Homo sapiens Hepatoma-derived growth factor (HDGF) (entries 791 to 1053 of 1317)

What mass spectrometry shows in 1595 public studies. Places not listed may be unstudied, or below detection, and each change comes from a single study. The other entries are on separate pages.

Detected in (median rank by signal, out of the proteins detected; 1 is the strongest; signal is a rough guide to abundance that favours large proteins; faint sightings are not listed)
  cholangiocytes — no. 1700 of 7500 (1 study)
  menstrual blood-derived mesenchymal stem cells — no. 690 of 1300 (1 study)
  HMC3 cells — no. 1700 of 8100 (2 studies, 850 to 2600)
  blood — no. 600 of 950 (1 study)
  left ventricle myocardium — no. 1000 of 2700 (1 study)
  hippocampus — no. 1300 of 4100 (2 studies, 1100 to 1400)
  skeletal muscle — no. 910 of 2100 (16 studies, middle half 770 to 1200)
  tubulointerstitium — no. 700 of 1300 (1 study)
  U-87 MG cells — no. 1100 of 3000 (3 studies, 480 to 1300)
  SW1710 cells — no. 1000 of 2500 (1 study)
  muscle-tendon tissue — no. 1100 of 3000 (1 study)
  iPSC-derived neural stem cells — no. 770 of 1500 (1 study)
  dermis — no. 1000 of 2500 (2 studies, 860 to 1100)
  iris — no. 1100 of 2800 (1 study)
  monocytes (Homo sapiens with Zika virus) — no. 1100 of 2800 (1 study)
  frontal cortex — no. 1200 of 3700 (5 studies, 820 to 2300)
  RT-112 cells — no. 1000 of 2600 (2 studies, 650 to 1400)
  blastocyst — no. 1500 of 5800 (1 study)
  white matter — no. 1100 of 3100 (4 studies, 580 to 2600)
  follicular fluid — no. 650 of 980 (1 study)
  placenta barrier model — no. 1800 of 7000 (1 study)
  NP/inner annulus fibrosus — no. 670 of 990 (1 study)
  bone marrow reticulocytes — no. 890 of 1700 (1 study)
  cerebrospinal fluid — no. 690 of 1000 (1 study)
  gastric tumor tissue — no. 840 of 1500 (1 study)
  amniotic fluid cells — no. 1000 of 2200 (2 studies, 960 to 1100)
  mature scar — no. 820 of 1400 (1 study)
  left ventricle — no. 1600 of 5000 (5 studies, 1200 to 2500)
  MDA-MB-435 cells — no. 990 of 2000 (1 study)
  parietal cortex — no. 1400 of 3700 (1 study)
  anus — no. 1100 of 2600 (1 study)
  2102Ep cells — no. 1300 of 3200 (1 study)
  mural thrombus — no. 930 of 1700 (1 study)
  distal colon — no. 900 of 1600 (1 study)
  reticulocytes — no. 780 of 1200 (1 study)
  terminal ileum — no. 890 of 1500 (1 study)
  proximal colon — no. 900 of 1600 (1 study)
  iPSC-derived neural stem cells (Homo sapiens with Dengue virus) — no. 890 of 1500 (1 study)
  SiHa cells — no. 870 of 1400 (1 study)
  thrombus — no. 1100 of 2300 (1 study)
  visceral adipose tissue — no. 1100 of 2300 (3 studies, 400 to 1300)
  left atrium — no. 1700 of 5300 (1 study)
  epithelium overlying fibroblastic foci — no. 1200 of 2500 (1 study)
  interventricular septum — no. 1800 of 5400 (1 study)
  chorionic villi — no. 940 of 1500 (1 study)
  endothelial cells — no. 1600 of 4300 (1 study)
  ocular surface — no. 980 of 1600 (1 study)
  temporal artery — no. 1600 of 4200 (1 study)
  C-33 A cells — no. 910 of 1400 (1 study)
  medulla oblongata — no. 1300 of 2900 (1 study)
  myocardium — no. 1300 of 2800 (1 study)
  skeletal muscle myotubes — no. 1500 of 3400 (2 studies, 1200 to 1800)
  adrenal medulla — no. 1300 of 2400 (1 study)
  RMG-1 cells — no. 1300 of 2500 (1 study)
  skull — no. 1700 of 4200 (2 studies, 1000 to 2300)
  sputum — no. 1200 of 2200 (2 studies, 850 to 1600)
  Purkinje cells — no. 1500 of 3400 (1 study)
  coronary artery smooth muscle cells — no. 1600 of 3800 (1 study)
  blood platelets — no. 1200 of 1900 (3 studies, 1100 to 1600)
  decidua — no. 1200 of 1900 (1 study)
  brainstem — no. 1700 of 4000 (1 study)
  iPSC-derived neural stem cells (Homo sapiens with Zika virus) — no. 1000 of 1500 (1 study)
  N/TERT-1 keratinocytes — no. 2200 of 6900 (1 study)
  lung alveoli — no. 1100 of 1700 (1 study)
  dental plaque (microbial community with Homo sapiens) — no. 1400 of 2500 (1 study)
  patient-derived tumoroids — no. 2200 of 6600 (1 study)
  3D bone model — no. 1600 of 3300 (1 study)
  epithelial cells — no. 1500 of 2900 (1 study)
  trigeminal ganglion — no. 1400 of 2300 (1 study)
  myospheres — no. 1400 of 2500 (1 study)
  seminal vesicle — no. 1200 of 1800 (1 study)
  dentate gyrus — no. 2100 of 4900 (1 study)
  adipocytes — no. 1900 of 3700 (2 studies, 1800 to 2100)
  occipital artery — no. 2000 of 4200 (1 study)
  IMR-90 cells — no. 2700 of 7500 (1 study)
  skull bone marrow — no. 2100 of 4300 (1 study)
  platelets — no. 1900 of 3500 (3 studies, 1200 to 2000)
  HBLAK cells — no. 1700 of 2400 (1 study)
  WI-38 cells — no. 1700 of 2500 (1 study)
  occipital cortex — no. 2100 of 3800 (1 study)
  pelvis bone marrow — no. 2600 of 5500 (1 study)
  meninges — no. 2000 of 3100 (1 study)
  temporal lobe — no. 2300 of 3800 (1 study)
  substantia nigra — no. 2800 of 5000 (2 studies, 2700 to 2800)
  intracellular in epithelial cells (Pseudomonas aeruginosa with Homo sapiens) — no. 2600 of 4200 (1 study)
  HFF cells infected with parasites (Toxoplasma gondii with Homo sapiens) — no. 2600 of 4000 (1 study)
  D283 Med cells — no. 4500 of 9600 (1 study)
  vertebra bone marrow — no. 3400 of 5400 (1 study)

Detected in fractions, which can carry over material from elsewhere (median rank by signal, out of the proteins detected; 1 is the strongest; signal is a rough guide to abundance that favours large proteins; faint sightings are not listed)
  LS1034 cells, culture medium — no. 63 of 5700 (1 study)
  OE21 cells, culture medium — no. 35 of 1200 (1 study)
  colorectal cancer cell lines, culture medium — no. 69 of 4100 (1 study)
  lung cancer cell lines, culture medium — no. 84 of 4100 (1 study)
  RPE1 cells, DNA-protein cross-links — no. 75 of 2200 (1 study)
  spinal microtissues, culture medium — no. 48 of 830 (1 study)
  HD-MB03 cells, nucleus — no. 94 of 2200 (1 study)
  Huh7 cells, culture medium — no. 78 of 1400 (1 study)
  pancreatic cancer stem cells, culture medium — no. 80 of 1400 (1 study)
  breast cancer cell lines, culture medium — no. 83 of 1500 (1 study)
  PANC-1 cells, culture medium — no. 140 of 2800 (1 study)
  1411H cells, culture medium — no. 88 of 990 (1 study)
  pancreatic ductal adenocarcinoma cells, secretome — no. 160 of 3100 (1 study)
  3D bone model, culture medium — no. 140 of 2300 (1 study)
  pancreatic cancer cells, culture medium — no. 100 of 1300 (1 study)
  NCI-H2081 cells, culture medium — no. 110 of 1400 (1 study)
  U937 cells, culture medium — no. 140 of 2100 (1 study)
  neutrophils, cytosol — no. 120 of 1500 (1 study)
  MEG-01 cells, secretome — no. 160 of 2300 (1 study)
  endothelial cell-pericyte junctions, cell-cell junctions — no. 85 of 630 (1 study)
  THP-1 macrophages, culture medium — no. 120 of 1200 (3 studies, 79 to 230)
  aorta, anion exchange early peak — no. 120 of 1200 (1 study)
  SU-DHL-5 cells, chromatin — no. 200 of 3400 (1 study)
  brain microvascular endothelial cells, culture medium — no. 140 of 1700 (1 study)
  HCC4018 cells, culture medium — no. 140 of 1500 (1 study)
  retina, lysis buffer extract — no. 250 of 4400 (1 study)
  cancer-associated fibroblasts, culture medium — no. 240 of 4100 (1 study)
  MIA PaCa-2 cells, culture medium — no. 200 of 2500 (3 studies, 160 to 310)
  MDS-L cells, nucleus — no. 190 of 2400 (1 study)
  MDA-MB-231 cells, cytosol — no. 260 of 4200 (1 study)
  iPSC-derived astrocytes, culture medium — no. 230 of 3100 (1 study)
  pancreatic cancer cell lines, culture medium — no. 220 of 2900 (2 studies, 140 to 300)
  tumoroids, culture medium — no. 120 of 760 (1 study)
  Caco-2 cells, culture medium — no. 190 of 2100 (2 studies, 98 to 290)
  COLO 205 cells, culture medium — no. 200 of 2200 (1 study)
  HPDE cells, culture medium — no. 190 of 2000 (1 study)
  HEK293F cells, cytosol — no. 230 of 2900 (1 study)
  KG-1a cells, SMA-resistant membranes — no. 220 of 2700 (1 study)
  MIA PaCa-2 cells, soluble fraction — no. 200 of 2000 (1 study)
  RKO cells, culture medium — no. 210 of 2200 (1 study)
  H1975 cells, culture medium — no. 160 of 1200 (1 study)
  HEK293 cells, cytosol — no. 270 of 3500 (1 study)
  fetal cortex cerebroids, cellular CHAPS-soluble fraction — no. 240 of 2700 (1 study)
  HL-60 cells, nucleus — no. 200 of 1900 (1 study)
  neutrophils, neutrophil extracellular traps — no. 120 of 640 (1 study)
  ASC52telo cells, extracellular vesicles — no. 290 of 3700 (1 study)
  fibroblasts, cytosol (Homo sapiens with Murine respirovirus) — no. 370 of 5900 (1 study)
  HS-5 cells, culture medium — no. 210 of 1900 (1 study)
  HNSCC cell lines, culture medium — no. 260 of 3000 (1 study)
  SW480 cells, culture medium — no. 290 of 3700 (2 studies, 210 to 380)
  HEK293 cells, soluble fraction — no. 320 of 4300 (1 study)
  Huh7 cells, cytoplasm — no. 380 of 5700 (1 study)
  fibroblasts, cytosol — no. 400 of 6100 (1 study)
  pancreatic cancer cell lines, cell surface — no. 310 of 3600 (1 study)
  HaCaT cells, culture medium — no. 180 of 1100 (3 studies, 130 to 310)
  keratinocytes, culture medium — no. 220 of 1600 (1 study)
  hippocampus, lysis buffer extract — no. 350 of 4300 (1 study)
  HCT116 cells, cytoplasm — no. 290 of 3000 (2 studies, 230 to 360)
  MDA-MB-468 cells, culture medium — no. 270 of 2400 (1 study)
  LoVo cells, culture medium — no. 250 of 2100 (1 study)
  glioblastoma cells, culture medium — no. 270 of 2300 (2 studies, 170 to 360)
  iPSC-derived cardiomyocytes, culture medium — no. 220 of 1500 (1 study)
  BxPC-3 cells, culture medium — no. 290 of 2600 (1 study)
  MDA-MB-231 cells, culture medium — no. 280 of 2300 (4 studies, 210 to 450)
  HEK293 cells, culture medium — no. 250 of 1900 (2 studies, 220 to 290)
  nasal epithelial cells, mucus — no. 370 of 4000 (1 study)
  HT-29 cells, culture medium — no. 280 of 2200 (1 study)
  salivary pellicle, pellicle — no. 130 of 450 (1 study)
  stomach, ultrafiltrate below 10 kDa — no. 250 of 1700 (1 study)
  wound fluid, peptide fraction (<30 kDa filtrate) — no. 180 of 840 (1 study)
  A549 cells, culture medium — no. 330 of 2900 (2 studies, 240 to 420)
  HCT116 cells, nucleoli — no. 190 of 970 (1 study)
  JEG-3 cells, extracellular vesicles (Homo sapiens with Zika virus) — no. 260 of 1600 (1 study)
  blood, depleted of abundant proteins — no. 210 of 1100 (1 study)
  BLaER1 cells, chromatin — no. 450 of 4800 (1 study)
  HCT116 cells, culture medium — no. 320 of 2400 (2 studies, 210 to 420)
  HBEC34-KT cells, culture medium — no. 240 of 1400 (1 study)
  lung, soluble fraction — no. 320 of 2300 (1 study)
  bronchial epithelial cells, mucus — no. 420 of 4000 (1 study)
  cancer-associated myofibroblasts, culture medium — no. 220 of 1000 (1 study)
  AsPC-1 cells, culture medium — no. 250 of 1300 (1 study)
  dental pulp stem cells, culture medium — no. 330 of 2300 (1 study)
  H1650 cells, culture medium — no. 190 of 730 (1 study)
  amniotic epithelial cells, culture medium — no. 210 of 890 (1 study)
  NGP cells, plasma membrane — no. 510 of 5500 (1 study)
  Man-13 embryonic stem cells, culture medium — no. 340 of 2300 (1 study)
  MCF-7 cells, culture medium — no. 170 of 580 (1 study)
  THP-1 cells, culture medium — no. 310 of 2000 (1 study)
  myotubes, culture medium — no. 350 of 2500 (1 study)
  JEG-3 cells, extracellular vesicles — no. 290 of 1600 (1 study)
  WI-26 fibroblasts, culture medium — no. 320 of 2000 (1 study)
  bronchoalveolar lavage fluid, depleted of abundant proteins — no. 300 of 1700 (1 study)
  MHCC97L cells, culture medium — no. 240 of 1100 (1 study)
  K562 cells, NP-40-soluble fraction — no. 560 of 5400 (1 study)
  H2228 cells, culture medium — no. 280 of 1300 (1 study)
  bone marrow mesenchymal stromal cells, culture medium — no. 340 of 1900 (1 study)
  SUIT-2 cells, culture medium — no. 340 of 1900 (1 study)
  MCF-7 cells, extracellular vesicles — no. 350 of 2000 (1 study)
  HL-60 cells, SMA-resistant membranes — no. 290 of 1400 (1 study)
  HEK293 cells, nucleoplasm — no. 480 of 3700 (2 studies, 430 to 520)
  MDA-MB-231 cells, membranes — no. 520 of 4300 (1 study)
  BEAS-2B cells, nucleus — no. 470 of 3600 (1 study)
  amniotic mesenchymal stem cells, culture medium — no. 260 of 970 (1 study)
  NBL-S cells, plasma membrane — no. 590 of 4800 (1 study)
  SiHa cells, cytoplasm — no. 400 of 2200 (1 study)
  DiFi cells, supermeres — no. 280 of 1100 (2 studies, 140 to 430)
  retina, RIPA buffer extract — no. 580 of 4600 (1 study)
  U2OS cells, nucleus — no. 490 of 3100 (1 study)
  kidney organoids, cellular fraction — no. 570 of 4100 (1 study)
  HUVEC, culture medium — no. 500 of 3100 (1 study)
  circulating angiogenic cells, culture medium — no. 300 of 1100 (1 study)
  fibroblasts, culture medium — no. 340 of 1300 (1 study)
  KM12L4a cells, culture medium — no. 490 of 2700 (1 study)
  MDA-MB-231 cells, sheddome supernatant — no. 430 of 2100 (1 study)
  naive pluripotent stem cells, chromatin — no. 720 of 5600 (1 study)
  HEK293F cells, cytoplasm — no. 720 of 5700 (1 study)
  HCT116 cells, nucleus — no. 570 of 3500 (1 study)
  IMR-5 cells, plasma membrane — no. 650 of 4500 (1 study)
  PC-3 cells, membranes — no. 650 of 4600 (1 study)
  stem cells from human exfoliated deciduous teeth, culture medium — no. 450 of 2100 (1 study)
  hippocampus, RIPA buffer extract — no. 640 of 4200 (1 study)
  skin, cellular extract — no. 390 of 1500 (1 study)
  engineered vascular tissue, soluble extract — no. 950 of 8100 (1 study)
  NCI-H358 tumoroids, extracellular matrix extract — no. 540 of 2500 (1 study)
  blood plasma, depleted of abundant proteins — no. 510 of 2200 (1 study)
  KU812 cells, RNA-binding proteome — no. 410 of 1400 (1 study)
  Ewing sarcoma xenograft tumors, plasma membrane (Homo sapiens with Mus musculus) — no. 480 of 1800 (1 study)
  foreskin fibroblasts, cytoplasm — no. 860 of 5900 (1 study)
  aorta, anion exchange late peak — no. 460 of 1700 (1 study)
  kidney organoids, extracellular matrix — no. 680 of 3500 (1 study)
  adipocytes, culture medium — no. 460 of 1600 (1 study)
  C-33 A cells, cytoplasm — no. 570 of 2300 (1 study)
  fibroblasts, nucleus — no. 1000 of 6600 (1 study)
  iPSC-derived motor neurons, synaptosomes — no. 720 of 3300 (1 study)
  brain microvascular endothelial cells, extracellular vesicles — no. 690 of 2900 (1 study)
  liver, low-speed pellet — no. 780 of 3600 (1 study)
  pancreatic stellate cells, culture medium — no. 630 of 2100 (1 study)
  neuroblastoma xenograft, plasma membrane — no. 900 of 4300 (1 study)
  MOLM-14 cells, extracellular vesicles — no. 770 of 2800 (1 study)
  SH-SY5Y cells, plasma membrane — no. 990 of 4600 (1 study)
  rhabdomyosarcoma cells, membranes — no. 990 of 4500 (1 study)
  metastatic melanoma tissue, extracellular vesicles — no. 1200 of 6000 (1 study)
  fibroblasts, nucleus (Homo sapiens with Murine respirovirus) — no. 1200 of 6600 (1 study)
  AMO-1 cells, cell surface — no. 910 of 3400 (1 study)
  NB-EBC1 cells, plasma membrane — no. 1100 of 5000 (1 study)
  MDA-MB-231 cells, nucleus — no. 1100 of 4600 (1 study)
  U2OS cells, mitochondria-enriched membranes — no. 1000 of 3900 (1 study)
  Huh7 cells, nucleus — no. 1100 of 4200 (1 study)
  RPE1 cells, chromatin — no. 1100 of 4600 (1 study)
  white matter, extracellular vesicles — no. 1000 of 3500 (1 study)
  K562 cells, lysosomes — no. 1100 of 3700 (1 study)
  Jurkat cells, extracellular vesicles — no. 1300 of 4600 (1 study)
  A549 cells, early endosomes (Homo sapiens with Influenza A virus) — no. 1900 of 7400 (1 study)
  glioblastoma cells, mitochondria-associated membranes — no. 2100 of 7500 (1 study)
  IMR-90 cells, soluble fraction — no. 2100 of 7100 (1 study)

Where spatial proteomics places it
  cytosol — U2OS cells, HEK293 cells, SGBS adipocytes, HaCaT cells, CFBE41o- cells, A549 cells
  nucleus — NCI-H1568 cells, NCI-H1975 cells, NCI-H2009 cells, SGBS preadipocytes

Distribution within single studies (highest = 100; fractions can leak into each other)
  haematopoietic and lymphoid cancer cell lines 100, kidney cancer cell lines 60, large intestine cancer cell lines 58, stomach cancer cell lines 57, down to thyroid cancer cells 26
  HCC1569 cells 100, HCC70 cells 77, HCC1954 cells 71, HCC1937 cells 66, down to LCC2 cells 47
  HCC1599 cells 100, HCC1937 cells 91, SUM185PE cells 78, MDA-MB-453 cells 61, down to MDA-MB-231 cells 48
  neural progenitor cells 100, cortical neurons 46, induced pluripotent stem cells 44
  HT-29 cells 100, RKO cells 71, induced pluripotent stem cells 47
  T47D cells 100, HCC1937 cells 71, MCF7 cells 64, BT-20 cells 56, down to MDA-MB-415 cells 13
  PL-21 cells 100, PLB-985 cells 76, OCI-AML5 cells 75, KG-1a cells 71, down to HL-60 cells 32
  A375 cells 100, RPMI-7951 cells 76, G-361 cells 46, SH-4 cells 45, down to SK-MEL-1 cells 22
  MHH-CALL-3 cells 100, Kasumi-9 cells 98, NALL-1 cells 98, MN-60 cells 90, down to PEER cells 36
  SU.86.86 cells 100, TT cells 99, COR-L24 cells 70, KYSE-270 cells 42
  fractions of trophectoderm stem cells: whole 100
  SK-N-AS cells 100, CAL-33 cells 87, Jurkat cells 49, HEK293T cells 42
  stromal vascular fraction 100, white adipose tissue 53, adipocytes 31
  HuH-1 cells 100, Hep3B cells 84, Huh7 cells 76, PLC/PRF/5 cells 70, down to SNU-182 cells 34
  BLM cells 100, SK-MEL-147 cells 94, NCI-H2030 cells 78, NCI-H1975 cells 71, down to SK-MEL-2 cells 43
  lung cancer cell lines culture medium 100, colorectal cancer cell lines culture medium 98, pancreatic cancer cell lines culture medium 61, cancer-associated fibroblasts culture medium 54
  AsPC-1 cells 100, HPAC cells 93, Panc 10.05 cells 82, SW1990 cells 47, down to MIA PaCa-2 cells 35
  HuH-1 cells 100, Hep3B cells 84, Huh7 cells 76, PLC/PRF/5 cells 70, down to PH5CM-LTb1 cells 32